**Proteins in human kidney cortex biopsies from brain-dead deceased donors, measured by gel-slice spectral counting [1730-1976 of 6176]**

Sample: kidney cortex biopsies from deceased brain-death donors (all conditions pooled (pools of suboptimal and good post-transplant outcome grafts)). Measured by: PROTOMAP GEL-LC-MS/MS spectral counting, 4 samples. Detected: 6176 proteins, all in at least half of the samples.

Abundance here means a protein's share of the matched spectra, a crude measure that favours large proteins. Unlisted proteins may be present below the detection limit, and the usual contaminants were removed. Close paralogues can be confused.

1730. MISP – Mitotic interactor and substrate of PLK1	0.011%
1731. BCS1L – Mitochondrial chaperone BCS1	0.011%
1732. MINDY1 – Ubiquitin carboxyl-terminal hydrolase MINDY-1	0.011%
1733. PIP4K2C – Phosphatidylinositol 5-phosphate 4-kinase type-2 gamma	0.011%
1734. ITGB4 – Integrin beta-4	0.011%
1735. AGK – Acylglycerol kinase, mitochondrial	0.011%
1736. ACSL3 – Fatty acid CoA ligase Acsl3	0.011%
1737. VPS18 – Vacuolar protein sorting-associated protein 18 homolog	0.011%
1738. CHP1 – Calcineurin B homologous protein 1	0.011%
1739. LPCAT3 – Lysophospholipid acyltransferase 5	0.011%
1740. RAB8B – Ras-related protein Rab-8B	0.011%
1741. RPS15 – Small ribosomal subunit protein uS19	0.011%
1742. SRSF3 – Serine/arginine-rich splicing factor 3	0.011%
1743. IMPDH2 – Inosine-5'-monophosphate dehydrogenase 2	0.011%
1744. LRRC59 – Leucine-rich repeat-containing protein 59	0.011%
1745. UROD – Uroporphyrinogen decarboxylase	0.011%
1746. COPZ1 – Coatomer subunit zeta-1	0.011%
1747. ASPA – Aspartoacylase	0.011%
1748. CLASP2 – CLIP-associating protein 2	0.011%
1749. DNAJB1 – DnaJ homolog subfamily B member 1	0.011%
1750. MIOX – Inositol oxygenase	0.011%
1751. CASR – Extracellular calcium-sensing receptor	0.011%
1752. SRSF9 – Serine/arginine-rich splicing factor 9	0.011%
1753. MRPL15 – Large ribosomal subunit protein uL15m	0.011%
1754. ERH – Enhancer of rudimentary homolog	0.011%
1755. PMPCB – Mitochondrial-processing peptidase subunit beta	0.011%
1756. MTREX – Exosome RNA helicase MTR4	0.011%
1757. NCEH1 – Neutral cholesterol ester hydrolase 1	0.011%
1758. HLA-DRB1 – HLA class II histocompatibility antigen, DRB1 beta chain	0.011%
1759. TARS2 – Threonine--tRNA ligase, mitochondrial	0.011%
1760. AGO1 – Protein argonaute-1	0.011%
1761. CDK5RAP3 – CDK5 regulatory subunit-associated protein 3	0.011%
1762. PRRC2C – Protein PRRC2C	0.011%
1763. SEC16A – Protein transport protein Sec16A	0.011%
1764. YES1 – Tyrosine-protein kinase Yes	0.011%
1765. PITPNA – Phosphatidylinositol transfer protein alpha isoform	0.011%
1766. COX6A1 – Cytochrome c oxidase subunit 6A1, mitochondrial	0.011%
1767. AARS2 – Alanine--tRNA ligase, mitochondrial	0.011%
1768. CD44 – CD44 antigen	0.011%
1769. TMOD3 – Tropomodulin-3	0.011%
1770. GFM2 – Ribosome-releasing factor 2, mitochondrial	0.011%
1771. SETD3 – Actin-histidine N-methyltransferase	0.011%
1772. AMPD2 – AMP deaminase 2	0.011%
1773. PMM2 – Phosphomannomutase 2	0.011%
1774. GOLGA3 – Golgin subfamily A member 3	0.011%
1775. SRRM2 – Serine/arginine repetitive matrix protein 2	0.011%
1776. LYPLA1 – Acyl-protein thioesterase 1	0.011%
1777. PDE12 – 2',5'-phosphodiesterase 12	0.011%
1778. ACOX3 – Peroxisomal acyl-coenzyme A oxidase 3	0.011%
1779. KCTD12 – BTB/POZ domain-containing protein KCTD12	0.011%
1780. ARHGAP18 – Rho GTPase-activating protein 18	0.011%
1781. MRPL11 – Large ribosomal subunit protein uL11m	0.011%
1782. RPL37A – Large ribosomal subunit protein eL43	0.011%
1783. MPI – Mannose-6-phosphate isomerase	0.011%
1784. CAB39 – Calcium-binding protein 39	0.011%
1785. EXOC3L2 – Exocyst complex component 3-like protein 2	0.011%
1786. CDHR5 – Cadherin-related family member 5	0.011%
1787. RBBP7 – Histone-binding protein RBBP7	0.011%
1788. PLCD1 – 1-phosphatidylinositol 4,5-bisphosphate phosphodiesterase delta-1	0.011%
1789. PTPRF – Receptor-type tyrosine-protein phosphatase F	0.011%
1790. COG4 – Conserved oligomeric Golgi complex subunit 4	0.011%
1791. SDSL – Serine dehydratase-like	0.011%
1792. CHID1 – Chitinase domain-containing protein 1	0.011%
1793. ACOT11 – Acyl-coenzyme A thioesterase 11	0.011%
1794. ESYT2 – Extended synaptotagmin-2	0.011%
1795. SMARCA4 – SWI/SNF-related matrix-associated actin-dependent regulator of chromatin subfamily A member 4	0.01%
1796. RAB5B – Ras-related protein Rab-5B	0.01%
1797. ZZEF1 – Zinc finger ZZ-type and EF-hand domain-containing protein 1	0.01%
1798. MUC1 – Mucin-1	0.01%
1799. OPTN – Optineurin	0.01%
1800. NUBPL – Iron-sulfur cluster transfer protein NUBPL	0.01%
1801. RBKS – Ribokinase	0.01%
1802. ARL8B – ADP-ribosylation factor-like protein 8B	0.01%
1803. ARMT1 – Damage-control phosphatase ARMT1	0.01%
1804. MRPL13 – Large ribosomal subunit protein uL13m	0.01%
1805. RPL31 – Large ribosomal subunit protein eL31	0.01%
1806. VAV2 – Guanine nucleotide exchange factor VAV2	0.01%
1807. PEX11B – Peroxisomal membrane protein 11B	0.01%
1808. AGTRAP – Type-1 angiotensin II receptor-associated protein	0.01%
1809. EIF2S2 – Eukaryotic translation initiation factor 2 subunit 2	0.01%
1810. PAFAH1B3 – Platelet-activating factor acetylhydrolase IB subunit alpha1	0.01%
1811. PACSIN3 – Protein kinase C and casein kinase substrate in neurons protein 3	0.01%
1812. FMR1 – Fragile X messenger ribonucleoprotein 1	0.01%
1813. SF3A3 – Splicing factor 3A subunit 3	0.01%
1814. BTF3 – Transcription factor BTF3	0.01%
1815. CROCC – Rootletin	0.01%
1816. TOMM22 – Mitochondrial import receptor subunit TOM22 homolog	0.01%
1817. BLMH – Bleomycin hydrolase	0.01%
1818. RPS27 – Small ribosomal subunit protein eS27	0.01%
1819. TOM1 – Target of Myb1 membrane trafficking protein	0.01%
1820. HPRT1 – Hypoxanthine-guanine phosphoribosyltransferase	0.01%
1821. GNAI1 – Guanine nucleotide-binding protein G(i) subunit alpha-1	0.01%
1822. HNRNPH2 – Heterogeneous nuclear ribonucleoprotein H2	0.01%
1823. SUMO2 – Small ubiquitin-related modifier 2	0.01%
1824. MTHFS – 5-formyltetrahydrofolate cyclo-ligase	0.01%
1825. NUDT9 – ADP-ribose pyrophosphatase, mitochondrial	0.01%
1826. EXOC3 – Exocyst complex component 3	0.01%
1827. EIF5 – Eukaryotic translation initiation factor 5	0.01%
1828. SYPL1 – Synaptophysin-like protein 1	0.01%
1829. GSTZ1 – Maleylacetoacetate isomerase	0.01%
1830. PANK4 – 4'-phosphopantetheine phosphatase	0.01%
1831. GMDS – GDP-mannose 4,6 dehydratase	0.01%
1832. MT-CO1 – Cytochrome c oxidase subunit 1	0.01%
1833. CTSL – Procathepsin L	0.01%
1834. FAM98B – Protein FAM98B	0.01%
1835. STUB1 – E3 ubiquitin-protein ligase CHIP	0.01%
1836. UBAP2L – Ubiquitin-associated protein 2-like	0.01%
1837. ADK – Adenosine kinase	0.01%
1838. SCRN1 – Secernin-1	0.01%
1839. DUSP23 – Dual specificity protein phosphatase 23	0.01%
1840. TWF1 – Twinfilin-1	0.01%
1841. LSS – Lanosterol synthase	0.01%
1842. GPS1 – COP9 signalosome complex subunit 1	0.01%
1843. UQCRH – Cytochrome b-c1 complex subunit 6, mitochondrial	0.01%
1844. SUMF2 – Inactive C-alpha-formylglycine-generating enzyme 2	0.01%
1845. NQO1 – NAD(P)H dehydrogenase [quinone] 1	0.01%
1846. DHODH – Dihydroorotate dehydrogenase (quinone), mitochondrial	0.01%
1847. ATP5MJ – ATP synthase F(0) complex subunit j, mitochondrial	0.01%
1848. VPS4B – Vacuolar protein sorting-associated protein 4B	0.01%
1849. PDP1 – [Pyruvate dehydrogenase [acetyl-transferring]]-phosphatase 1, mitochondrial	0.01%
1850. STX7 – Syntaxin-7	0.01%
1851. STAT6 – Signal transducer and activator of transcription 6	0.01%
1852. AIP – AH receptor-interacting protein	0.01%
1853. SLC4A1 – Band 3 anion transport protein	0.01%
1854. NRAS – GTPase NRas	0.01%
1855. PDZD11 – PDZ domain-containing protein 11	0.01%
1856. COPG2 – Coatomer subunit gamma-2	0.01%
1857. PVALB – Parvalbumin alpha	0.01%
1858. TRIM4 – E3 ubiquitin-protein ligase TRIM4	0.01%
1859. INSR – Insulin receptor	0.01%
1860. WDR81 – WD repeat-containing protein 81	0.01%
1861. FBLIM1 – Filamin-binding LIM protein 1	0.01%
1862. SLC22A13 – Solute carrier family 22 member 13	0.01%
1863. MRPS22 – Small ribosomal subunit protein mS22	0.01%
1864. MAN2A1 – Alpha-mannosidase 2	0.01%
1865. ASMTL – Probable bifunctional dTTP/UTP pyrophosphatase/methyltransferase protein	0.01%
1866. NACA – Nascent polypeptide-associated complex subunit alpha, muscle-specific form	0.01%
1867. DHRS7 – Dehydrogenase/reductase SDR family member 7	0.01%
1868. SNRPD3 – Small nuclear ribonucleoprotein Sm D3	0.01%
1869. CLMN – Calmin	0.0099%
1870. GNA11 – Guanine nucleotide-binding protein subunit alpha-11	0.0099%
1871. SUSD2 – Sushi domain-containing protein 2	0.0099%
1872. COQ8A – Atypical kinase COQ8A, mitochondrial	0.0099%
1873. CKMT1A – Creatine kinase U-type, mitochondrial	0.0099%
1874. SUPT6H – Transcription elongation factor SPT6	0.0099%
1875. RAB29 – Ras-related protein Rab-7L1	0.0099%
1876. EIF3I – Eukaryotic translation initiation factor 3 subunit I	0.0099%
1877. EWSR1 – RNA-binding protein EWS	0.0099%
1878. COQ5 – 2-methoxy-6-polyprenyl-1,4-benzoquinol methylase, mitochondrial	0.0099%
1879. OGT – UDP-N-acetylglucosamine--peptide N-acetylglucosaminyltransferase 110 kDa subunit	0.0099%
1880. DOCK7 – Dedicator of cytokinesis protein 7	0.0099%
1881. SH3BGRL3 – SH3 domain-binding glutamic acid-rich-like protein 3	0.0099%
1882. ARHGEF10L – Rho guanine nucleotide exchange factor 10-like protein	0.0099%
1883. SAFB2 – Scaffold attachment factor B2	0.0098%
1884. ADSS2 – Adenylosuccinate synthetase isozyme 2	0.0098%
1885. HEXA – Beta-hexosaminidase subunit alpha	0.0098%
1886. ADSS1 – Adenylosuccinate synthetase isozyme 1	0.0098%
1887. ITSN2 – Intersectin-2	0.0098%
1888. HMOX2 – Heme oxygenase 2	0.0098%
1889. AIF1L – Allograft inflammatory factor 1-like	0.0098%
1890. SLCO2A1 – Solute carrier organic anion transporter family member 2A1	0.0098%
1891. NT5C – 5'(3')-deoxyribonucleotidase, cytosolic type	0.0098%
1892. ERC1 – ELKS/Rab6-interacting/CAST family member 1	0.0098%
1893. LGMN – Legumain	0.0098%
1894. CARS1 – Cysteine--tRNA ligase, cytoplasmic	0.0097%
1895. ROCK1 – Rho-associated protein kinase 1	0.0097%
1896. PALM – Paralemmin-1	0.0097%
1897. HPCAL1 – Hippocalcin-like protein 1	0.0097%
1898. MRPS28 – Small ribosomal subunit protein bS1m	0.0097%
1899. RRAS – Ras-related protein R-Ras	0.0097%
1900. SYNJ2BP – Synaptojanin-2-binding protein	0.0097%
1901. MT1G – Metallothionein-1G	0.0097%
1902. HDHD5 – Haloacid dehalogenase-like hydrolase domain-containing 5	0.0097%
1903. POSTN – Periostin	0.0097%
1904. FAHD2A – Oxaloacetate tautomerase FAHD2A, mitochondrial	0.0097%
1905. ITIH1 – Inter-alpha-trypsin inhibitor heavy chain H1	0.0096%
1906. DAG1 – Dystroglycan 1	0.0096%
1907. MTPN – Myotrophin	0.0096%
1908. C8orf82 – UPF0598 protein C8orf82	0.0096%
1909. CHCHD6 – MICOS complex subunit MIC25	0.0096%
1910. F2 – Prothrombin	0.0096%
1911. MATN2 – Matrilin-2	0.0096%
1912. MTIF2 – Translation initiation factor IF-2, mitochondrial	0.0096%
1913. PDGFRB – Platelet-derived growth factor receptor beta	0.0096%
1914. EFR3A – Protein EFR3 homolog A	0.0096%
1915. SDC4 – Syndecan-4	0.0096%
1916. SH3BGRL – Adapter SH3BGRL	0.0096%
1917. CTH – Cystathionine gamma-lyase	0.0096%
1918. VPS51 – Vacuolar protein sorting-associated protein 51 homolog	0.0096%
1919. MISP3 – Uncharacterized protein MISP3	0.0096%
1920. SLC7A8 – Large neutral amino acids transporter small subunit 2	0.0096%
1921. NAPSA – Napsin-A	0.0096%
1922. PMVK – Phosphomevalonate kinase	0.0096%
1923. TM9SF2 – Transmembrane 9 superfamily member 2	0.0096%
1924. DDX19A – ATP-dependent RNA helicase DDX19A	0.0096%
1925. PSPC1 – Paraspeckle component 1	0.0095%
1926. C8G – Complement component C8 gamma chain	0.0095%
1927. SPTLC1 – Serine palmitoyltransferase 1	0.0095%
1928. USP10 – Ubiquitin carboxyl-terminal hydrolase 10	0.0095%
1929. RTN3 – Reticulon-3	0.0095%
1930. TIMM50 – Mitochondrial import inner membrane translocase subunit TIM50	0.0095%
1931. MYL9 – Myosin regulatory light polypeptide 9	0.0095%
1932. TOMM40 – Mitochondrial import receptor subunit TOM40 homolog	0.0095%
1933. MRPS27 – Small ribosomal subunit protein mS27	0.0095%
1934. DYNC1LI1 – Cytoplasmic dynein 1 light intermediate chain 1	0.0095%
1935. VPS50 – Syndetin	0.0095%
1936. UBE4A – Ubiquitin conjugation factor E4 A	0.0095%
1937. ENPP6 – Glycerophosphocholine cholinephosphodiesterase ENPP6	0.0095%
1938. AEBP1 – Adipocyte enhancer-binding protein 1	0.0095%
1939. ARL2 – ADP-ribosylation factor-like protein 2	0.0095%
1940. PDCD10 – Programmed cell death protein 10	0.0095%
1941. CLPX – ATP-dependent clpX-like chaperone, mitochondrial	0.0095%
1942. FKBP15 – FK506-binding protein 15	0.0095%
1943. KYAT3 – Kynurenine--oxoglutarate transaminase 3	0.0095%
1944. CPD – Carboxypeptidase D	0.0095%
1945. ISOC1 – Isochorismatase domain-containing protein 1	0.0094%
1946. RHOT2 – Mitochondrial Rho GTPase 2	0.0094%
1947. SRSF2 – Serine/arginine-rich splicing factor 2	0.0094%
1948. PRPSAP2 – Phosphoribosyl pyrophosphate synthase-associated protein 2	0.0094%
1949. MACROH2A2 – Core histone macro-H2A.2	0.0094%
1950. ATAD1 – Outer mitochondrial transmembrane helix translocase	0.0094%
1951. TCERG1 – Transcription elongation regulator 1	0.0094%
1952. DPYSL3 – Dihydropyrimidinase-related protein 3	0.0094%
1953. HSPB6 – Heat shock protein beta-6	0.0094%
1954. ALDH1A2 – Retinal dehydrogenase 2	0.0094%
1955. ABCB7 – Iron-sulfur clusters transporter ABCB7, mitochondrial	0.0093%
1956. ARPC5L – Actin-related protein 2/3 complex subunit 5-like protein	0.0093%
1957. PODXL – Podocalyxin	0.0093%
1958. LARP1 – La-related protein 1	0.0093%
1959. GOLGA4 – Golgin subfamily A member 4	0.0093%
1960. IPO9 – Importin-9	0.0093%
1961. USH1C – Harmonin	0.0093%
1962. SCAMP3 – Secretory carrier-associated membrane protein 3	0.0093%
1963. MRPL1 – Large ribosomal subunit protein uL1m	0.0093%
1964. MAP2K2 – Dual specificity mitogen-activated protein kinase kinase 2	0.0093%
1965. LRG1 – Leucine-rich alpha-2-glycoprotein	0.0093%
1966. SLC12A7 – Solute carrier family 12 member 7	0.0093%
1967. PDAP1 – 28 kDa heat- and acid-stable phosphoprotein	0.0093%
1968. SAA1 – Serum amyloid A-1 protein	0.0093%
1969. AFMID – Kynurenine formamidase	0.0093%
1970. APCS – Serum amyloid P-component	0.0093%
1971. SUGT1 – Protein SGT1 homolog	0.0092%
1972. CFHR5 – Complement factor H-related protein 5	0.0092%
1973. GHDC – GH3 domain-containing protein	0.0092%
1974. CD81 – CD81 antigen	0.0092%
1975. TBCB – Tubulin-folding cofactor B	0.0092%
1976. MAT2B – Methionine adenosyltransferase 2 subunit beta	0.0092%